# Homo sapiens Bcl-2-like protein 11 (BCL2L11) [O43521]

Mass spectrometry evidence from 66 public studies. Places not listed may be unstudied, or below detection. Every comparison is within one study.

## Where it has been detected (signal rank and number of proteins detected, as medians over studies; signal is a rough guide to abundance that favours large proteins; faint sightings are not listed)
  vertebra bone marrow	no. 1400 of 5400 (1 study)
  bone marrow plasma cells	no. 1200 of 2800 (1 study)
  NCI-H660 cells	no. 2300 of 9500 (1 study)
  AML cells	no. 1900 of 6300 (2 studies, 95 to 3700)
  pelvis	no. 2400 of 5400 (1 study)
  pelvis bone marrow	no. 2500 of 5500 (1 study)
  iPSC-derived midbrain progenitor cells	no. 2900 of 6700 (1 study)
  mature monocyte-derived dendritic cells (Homo sapiens with human herpesvirus 1)	no. 2300 of 3800 (1 study)
  neutrophils	no. 2700 of 5000 (1 study)
  vertebra	no. 3000 of 5700 (1 study)
  AMO-1 cells	no. 2900 of 5300 (1 study)
  CD4+ T cells	no. 3600 of 7700 (1 study)
  monocyte-derived mature dendritic cells (Homo sapiens with Human alphaherpesvirus 1)	no. 2600 of 3900 (1 study)
  MM.1S cells	no. 3400 of 6800 (5 studies, 890 to 5300)
  monocyte-derived mature dendritic cells (Homo sapiens with Human alphaherpesvirus 2)	no. 2600 of 3900 (1 study)
  mature monocyte-derived dendritic cells (Homo sapiens with human herpesvirus 2)	no. 2600 of 3800 (1 study)
  A549 cells	no. 4200 of 8700 (2 studies, 1800 to 6500)
  breast tumor	no. 3100 of 4900 (1 study)
  LNCaP cells	no. 4000 of 7700 (2 studies, 2900 to 5000)
  KMS-34 cells	no. 3200 of 4700 (1 study)
  PL-21 cells	no. 3800 of 5700 (1 study)
  HL-60 cells	no. 3900 of 5700 (1 study)
  K562 cells	no. 4700 of 7700 (1 study)
  OCI-Ly1 cells	no. 4800 of 7900 (1 study)
  MCF-7 cells	no. 4800 of 7300 (3 studies, 4200 to 5000)
  leukemic stem/progenitor cells	no. 5400 of 7800 (1 study)
  HEK293 cells	no. 5500 of 8200 (5 studies, 2100 to 5900)
  OPM-2 cells	no. 5500 of 8100 (1 study)
  cultured cancer cells	no. 5600 of 8300 (1 study)

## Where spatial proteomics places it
  mitochondrion	NCI-H1568 cells, NCI-H2009 cells

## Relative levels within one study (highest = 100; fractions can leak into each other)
  haematopoietic and lymphoid cancer cell lines 100, breast cancer cell lines 46, biliary tract cancer cell lines 42, ovary cancer cell lines 39, down to pleura cancer cell lines 9
  MCF7 cells 100, HCC1143 cells 61, HCC38 cells 54, SUM149PT cells 49, down to T47D cells 29
  TANOUE cells 100, MN-60 cells 99, COG-LL-402h cells 68, ALL-SIL cells 63, down to COG-LL-356h cells 14

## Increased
  alpha variant SARS-CoV-2 (7 days) vs not infected — human Calu-3 lung adenocarcinoma cells — 1.3× (n=3)
  polychromatophilic stage vs late basophilic stage — FACS-sorted erythroid cells from in vitro differentiation of human CD34+ hematopoietic stem and progenitor cells — 1.9× (n=4)
  chronic heat stress 39 °C for 1 day vs 37 °C, wild type — human HEK293T cells — 2.2× (n=3)
  14 days on 2D polystyrene vs day 0 — CD34-positive hematopoietic stem cells from mobilized peripheral blood of healthy donors, expanded in vitro — 4× (n=4)
  14 days on 3D PDMS scaffolds vs day 0 — CD34-positive hematopoietic stem cells from mobilized peripheral blood of healthy donors, expanded in vitro — 3.2× (n=4)
  Torin2 (24 h) vs DMSO — human HMC3 microglial cells — 1.8× (n=3)
  PHD2 and GSTP1 double knockout vs control — human HT29 colorectal cancer cells — 2.3× (n=3)
  day 1 vs day 0 of neuronal differentiation — H9 human embryonic stem cells differentiating into induced neurons by NGN2 induction — 1.3× (n=2)
  day 2 vs day 0 of neuronal differentiation — H9 human embryonic stem cells differentiating into induced neurons by NGN2 induction — 1.6× (n=2)
  day 4 vs day 0 of neuronal differentiation — H9 human embryonic stem cells differentiating into induced neurons by NGN2 induction — 2.2× (n=2)
  day 6 vs day 0 of neuronal differentiation — H9 human embryonic stem cells differentiating into induced neurons by NGN2 induction — 2.5× (n=2); this study has 3 more such comparisons
  day 7 of neuronal induction vs undifferentiated iPSCs — human iPSC-derived cells carrying doxycycline-inducible NGN2, cultured feeder-free — 4.4× (n=3)
  day 14 of neuronal induction vs undifferentiated iPSCs — human iPSC-derived cells carrying doxycycline-inducible NGN2, cultured feeder-free — 3.6× (n=3)
  large cell neuroendocrine carcinoma vs adenocarcinoma — early-stage non-small cell lung cancer tumours — 1.4× (n=10)
  dexamethasone plus spironolactone 10 µM vs solvent control — human MM1.S multiple myeloma cells — 1.9× (n=4)
  RMC-7977 (168 h) vs DMSO — human PANC-1 pancreatic cancer cells — 2.9× (n=3)
  PC3 prostate cancer cells vs benign RWPE-1 cells, both in MEM — human PC3 prostate cancer cells vs human RWPE-1 benign prostate epithelial cells — 2.5× (n=3)
  compound T (48 h) vs DMSO — human PC3 cells — 1.9× (n=3)
  differentiation for 10 days vs undifferentiated, wild type — human SH-SY5Y neuroblastoma cells — 5.9× (n=3)
  temozolomide for 3 days vs untreated — human U251 glioblastoma cells under continuous temozolomide treatment — 2.4× (n=5)
  temozolomide for 6 days vs untreated — human U251 glioblastoma cells under continuous temozolomide treatment — 2.7× (n=5)
  temozolomide for 10 days vs untreated — human U251 glioblastoma cells under continuous temozolomide treatment — 3× (n=5)
  temozolomide for 13 days vs untreated — human U251 glioblastoma cells under continuous temozolomide treatment — 2.5× (n=5)

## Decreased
  adrenocortical tumour vs normal adrenal tissue — adrenal gland tissue from children — 1.6× (n=32)
  EBV infection (2 days) vs uninfected — primary B cells isolated from human peripheral blood and cultured — 1.8× (n=3)
  EBV infection (4 days) vs uninfected — primary B cells isolated from human peripheral blood and cultured — 4.5× (n=3)
  EBV infection (7 days) vs uninfected — primary B cells isolated from human peripheral blood and cultured — 9.3× (n=3)
  EBV infection (14 days) vs uninfected — primary B cells isolated from human peripheral blood and cultured — 7.7× (n=3)
  EBV infection (28 days) vs uninfected — primary B cells isolated from human peripheral blood and cultured — 7× (n=3)
  COX6B1 knockout vs wild type — human HEK293 cells — 1.9× (n=3)
  diclofenac vs DMSO vehicle — human HepG2 hepatoma cells — 2.1× (n=3)
  erdafitinib-resistant vs parental — human JMSU1 bladder cancer cells — 1.9× (n=3)
  TGF-β1 vs untreated — human LX-2 hepatic stellate cell line lysates — 2.3× (n=6)
  stimulation (anti-CD3/CD28, IL-12, IL-18, 18 h) vs IL-2 only — IL-2 expanded human MAIT cells isolated from blood and cultured — 2.1× (n=4)
  long-term estrogen-deprived (LTED) vs parental, both serum-starved and unstimulated — human MCF7 breast cancer cells — 1.6× (n=3)
  long-term estrogen deprivation vs parental regular medium — human MCF7 breast cancer cells — 1.9× (n=3)

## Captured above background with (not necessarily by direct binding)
  PLD3-FLAG pull-down vs untagged PLD3 control — anti-FLAG pull-downs from human HEK293T cells co-expressing PLD3 and FICD — quantified only in PLD3-FLAG bait (n=3)
  TOMM22-FLAG pull-down vs empty vector pull-down, both after tBu-PhoX crosslinking — anti-FLAG pull-downs from mitochondria of human HEK293T cells — quantified only in TOMM22-FLAG crosslinked (n=5)
  TurboID-TMEM120A vs TurboID-NES — streptavidin pull-downs from ER membrane fractions of human HEK293T cells treated with oleic acid — 4.7× (n=3)
  AFG3L2-His pull-down vs cells without His-tagged bait — anti-His pull-downs from human HEK293T Flp-In T-REx cells after DSP cross-linking and digitonin lysis — 2.4× (n=4)
  AFG3L2 E408Q-His pull-down vs cells without His-tagged bait — anti-His pull-downs from human HEK293T Flp-In T-REx cells after DSP cross-linking and digitonin lysis — 2.8× (n=4)
  MCL1 pull-down vs control IgG, in control siRNA cells — immunoprecipitates from human U2OS cells — quantified only in MCL1 IP, control siRNA (n=3)
  MCL1 pull-down vs control IgG, in HUWE1 siRNA cells — immunoprecipitates from human U2OS cells — quantified only in MCL1 IP, HUWE1 knockdown (n=3)

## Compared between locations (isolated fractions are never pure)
  membrane/organelle fraction vs cytosol, resting cells — Homo sapiens CD4+ T cells — 1.8× higher (n=3)
  skull vs pelvis — Homo sapiens — 2.3× lower (n=15)

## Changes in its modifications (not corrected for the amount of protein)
  S104 phosphorylation (O43521): 10% serum (10 min) vs untreated — human BT-474 cells — 15× higher (n=4)
  S118 phosphorylation (O43521): additional 10% serum (10 min) vs untreated — human SU-DHL-4 cells — 1.9× lower (n=4)
  S77 phosphorylation (O43521): 30 min anti-IgM stimulation vs unstimulated, both with DMSO solvent — human BL-2 Burkitt lymphoma cells — 2.9× higher (n=2)
  S77 phosphorylation (O43521): 10% serum (10 min) vs untreated — human BT-474 cells — 3.6× higher (n=4)
  S77 phosphorylation (O43521): 10% serum (10 min) vs untreated — human DLD-1 cells — 5.7× higher (n=4)
  S77 phosphorylation (O43521): 10% serum (10 min) vs untreated — human HaCaT cells — 10× higher (n=4)
  S77 phosphorylation (O43521): 10% serum (10 min) vs untreated — human HepG2 cells — 2.5× higher (n=4)
  S77 phosphorylation (O43521): 10% serum (10 min) vs untreated — human MIA PaCa-2 cells — 2.2× higher (n=4)
  S77 phosphorylation (O43521): copanlisib plus subasumstat (24 h) vs vehicle control (24 h) — human pancreatic ductal adenocarcinoma cells — 2.8× higher (n=3)
  S86 phosphorylation (O43521): MRTX1257 (24 h) vs DMSO — human NCI-H358 lung cancer cells — 1.4× higher (n=4)
  S86 phosphorylation (O43521): 14H SGK inhibitor vs DMSO, both with IGF1 — human HEK293 cells — 1.4× higher (n=3)
  S87 phosphorylation (O43521): long-term oestrogen deprivation (LTED) vs estradiol-supplemented wild type — human MCF7 breast cancer cells — 2.7× lower (n=3)
  S94 phosphorylation (O43521): 30 min anti-IgM stimulation vs unstimulated, both with DMSO solvent — human BL-2 Burkitt lymphoma cells — 1.8× lower (n=2)